Vcl (Vinculin) in Rattus norvegicus

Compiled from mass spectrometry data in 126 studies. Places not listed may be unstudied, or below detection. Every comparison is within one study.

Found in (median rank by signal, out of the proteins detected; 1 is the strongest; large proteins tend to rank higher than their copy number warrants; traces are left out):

* Sertoli cells [#5 of 4400 (1 study)]
* cardiac fibroblasts [#15 of 2800 (1 study)]
* colon [#17 of 1800 (1 study)]
* cardiomyocyte-neuron co-culture [#20 of 2500 (1 study)]
* right atrium [#34 of 5700 (1 study)]
* left atrium [#37 of 5600 (1 study)]
* cardiomyocytes [#36 of 3500 (4 studies, 11 to 120)]
* primitive heart tube [#67 of 7100 (1 study)]
* heart ventricle [#44 of 2100 (1 study)]
* neurointermediate lobe of pituitary [#82 of 7400 (2 studies, 74 to 91)]
* lung [#73 of 5100 (3 studies, 54 to 75)]
* left ventricle [#100 of 5400 (1 study)]
* astrocytes [#68 of 2200 (2 studies, 48 to 89)]
* right ventricle [#87 of 3200 (2 studies, 77 to 97)]
* lateral septum [#110 of 3800 (1 study)]
* heart left ventricle [#100 of 3300 (5 studies, 11 to 280)]
* cochlea [#86 of 2000 (1 study)]
* oligodendrocyte precursor cells [#110 of 3400 (1 study)]
* heart primordium [#180 of 7200 (1 study)]
* prostate [#140 of 3900 (1 study)]
* spleen [#130 of 2600 (1 study)]
* glomerulus [#210 of 6200 (1 study)]
* C6 cells [#95 of 1100 (2 studies, 52 to 140)]
* heart [#140 of 2100 (13 studies, middle half 95 to 200)]
* spermatocytes [#210 of 4300 (1 study)]
* INS-1 cells [#220 of 5000 (1 study)]
* bone marrow mesenchymal stromal cells [#320 of 7300 (1 study)]
* liver microtissues [#130 of 880 (1 study)]
* trigeminal ganglion [#320 of 4800 (1 study)]
* INS-1 832/13 cells [#270 of 3200 (1 study)]
* medial prefrontal cortex [#340 of 4500 (1 study)]
* ovary [#260 of 2400 (1 study)]
* biotube graft [#210 of 1600 (1 study)]
* spermatids [#360 of 4200 (1 study)]
* PC12 cells [#360 of 3600 (3 studies, 160 to 710)]
* NR8383 macrophages [#220 of 1300 (1 study)]
* kidney tubules [#490 of 5900 (1 study)]
* cerebrospinal fluid [#220 of 990 (1 study)]
* skeletal muscle [#360 of 2600 (2 studies, 310 to 410)]
* atrial cardiomyocytes [#480 of 4400 (1 study)]
* R28 cells [#490 of 4200 (1 study)]
* ependymal cells [#260 of 1100 (1 study)]
* testis [#420 of 3000 (4 studies, 360 to 490)]
* cultured neuronal cells [#630 of 6300 (1 study)]
* periodontal ligament [#200 of 600 (1 study)]
* kidney [#510 of 4000 (6 studies, 340 to 540)]
* thymus [#510 of 3800 (1 study)]
* bronchoalveolar lavage fluid [#190 of 470 (1 study)]
* submandibular gland [#600 of 4700 (1 study)]
* frontal cortex [#670 of 5800 (2 studies, 270 to 1100)]
* plantaris muscle [#300 of 1100 (1 study)]
* INS-1E cells [#720 of 6300 (2 studies, 77 to 1400)]
* muscle [#350 of 1400 (1 study)]
* medial amygdala [#630 of 4500 (1 study)]
* NR8383 cells [#580 of 3700 (2 studies, 200 to 970)]
* gastrocnemius muscle [#210 of 400 (1 study)]
* hippocampus [#710 of 4200 (10 studies, middle half 290 to 990)]
* spinal cord [#840 of 5500 (4 studies, 610 to 1100)]
* liver [#680 of 3300 (13 studies, middle half 470 to 760)]
* spinal dorsal horn [#520 of 1700 (1 study)]
* RCS cells [#840 of 3400 (1 study)]
* tibialis anterior muscle [#370 of 640 (1 study)]
* neocortex [#890 of 3300 (1 study)]
* cortical neurons [#1100 of 4700 (1 study)]
* cerebral cortex [#1000 of 3900 (1 study)]
* cerebellar white matter [#1100 of 4900 (1 study)]
* cerebellum molecular layer [#1300 of 5100 (1 study)]
* nucleus accumbens [#1400 of 5900 (2 studies, 240 to 2600)]
* brain [#1000 of 3000 (8 studies, middle half 870 to 1200)]
* blood [#760 of 1400 (1 study)]
* primary hepatocytes [#1100 of 2200 (1 study)]

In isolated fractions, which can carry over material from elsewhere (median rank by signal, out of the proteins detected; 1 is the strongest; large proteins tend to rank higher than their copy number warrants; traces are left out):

* neonatal ventricular myocytes, culture medium [#22 of 620 (1 study)]
* L6 myoblasts, membranes [#93 of 6200 (1 study)]
* precision-cut lung slices, culture medium [#24 of 220 (1 study)]
* cardiomyocytes, membranes and myofilaments [#73 of 1500 (1 study)]
* right ventricle, mitochondria [#110 of 2500 (1 study)]
* prefrontal cortex, cytosol [#100 of 1200 (2 studies, 98 to 100)]
* C6 cells, culture medium [#77 of 630 (1 study)]
* heart, mitochondria [#93 of 790 (1 study)]
* juxtamedullary renal cortex, depleted of abundant proteins [#160 of 1500 (1 study)]
* outer renal cortex, depleted of abundant proteins [#170 of 1500 (1 study)]
* PC12 cells, culture medium [#230 of 1600 (2 studies, 190 to 270)]
* NR8383 cells, culture medium [#170 of 780 (1 study)]
* frontal cortex, synaptosomes [#570 of 6700 (1 study)]
* INS-1E cells, cytoplasm [#610 of 6800 (1 study)]
* cultured neuronal cells, culture medium [#460 of 2900 (1 study)]
* prefrontal cortex, non-synaptic mitochondria [#280 of 960 (1 study)]
* hippocampus, synaptoneurosomes [#680 of 3800 (1 study)]
* spermatids, manchette [#480 of 1700 (1 study)]
* cultured neurons, membranes [#630 of 2300 (1 study)]
* liver, microsomes [#1100 of 5400 (1 study)]
* INS-1E cells, nucleus [#1900 of 9300 (1 study)]

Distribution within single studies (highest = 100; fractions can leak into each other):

* lung 100, heart 85, spleen 62, kidney 25, down to brain 6
* lung 100, skeletal muscle 32, kidney 24, testis 22
* kidney 100, testis 95, liver 71, brain 46
* tumor cell spheroids 100, microvascular fragment spheroids 60, angiotumoroids 37
* fractions of INS-1E cells: cytoplasm 100, whole 30, nucleus 22, membranes 1

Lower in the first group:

* angiotumoroids of primary rat breast tumor cells co-cultured with adipose-derived microvascular fragments in low-attachment culture vs spheroids of primary rat breast tumor cells grown in low-attachment culture; angiotumoroid (tumor cells plus microvascular fragments) vs tumor cell spheroid: 2.6-fold (n=4)
* angiotumoroids of primary rat breast tumor cells co-cultured with adipose-derived microvascular fragments in low-attachment culture vs spheroids of rat adipose-derived microvascular fragments grown in low-attachment culture; angiotumoroid (tumor cells plus microvascular fragments) vs microvascular fragment spheroid: 1.6-fold (n=4)
* colonic epithelial cells isolated from male Wistar Munich rats; bile acid diet (1% w/w, 10 days) vs control diet: 1.4-fold (n=5)

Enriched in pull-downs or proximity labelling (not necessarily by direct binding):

* immunoprecipitates from cultured rat cardiomyocytes; vinculin pull-down vs IgG control: 480-fold (n=3)
* streptavidin pull-downs from adult rat cardiomyocytes expressing Cavβ2b-V5-APEX2, treated with biotin-phenol; biotinylated (+H2O2) vs non-activated (-H2O2) Cavβ2b-APEX2 pull-down: quantified only in with H2O2 (n=3)

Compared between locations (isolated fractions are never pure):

* Rattus norvegicus; C6 glioma cells vs astrocytes: 1.7-fold lower (n=11)
* Rattus norvegicus; cardiac fibroblasts vs cardiomyocytes: 1.6-fold higher (n=3)
* Rattus norvegicus INS-1E cells; cytoplasm vs total lysate: 2.6-fold higher (n=3)
* Rattus norvegicus INS-1E cells; membrane fraction vs total lysate: 32-fold lower (n=3)
* Rattus norvegicus; kidney vs lung: 3.6-fold lower (n=8, technical repeats)
* Rattus norvegicus; tubules vs glomeruli, after ex vivo perifusion: 2.3-fold lower (n=3)
* Rattus norvegicus; liver vs brain: 2.5-fold higher (n=8, technical repeats)
* Rattus norvegicus; lung vs kidney: 3.8-fold higher (n=4)
* Rattus norvegicus; skeletal muscle vs liver, both fresh frozen: 2.1-fold higher (n=4)
* Rattus norvegicus; skeletal muscle vs heart: 2.9-fold lower (n=8, technical repeats)
* Rattus norvegicus; testis vs liver, both fresh frozen: 2.1-fold higher (n=4)

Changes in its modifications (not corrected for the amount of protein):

* S579 phosphorylation (P85972): rat cardiac cells in an in vitro model of myocardial hypertrophy and fibrosis; myocardial hypertrophy and fibrosis model vs control: 1.7-fold lower (n=3)